Title: GD1 22:0

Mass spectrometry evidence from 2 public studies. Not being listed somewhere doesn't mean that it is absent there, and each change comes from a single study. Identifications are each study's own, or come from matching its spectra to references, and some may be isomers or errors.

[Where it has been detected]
* epididymal adipose tissue (Mus musculus)  1 study
* cerebral cortex (Mus musculus)  1 study
* liver (Mus musculus)  1 study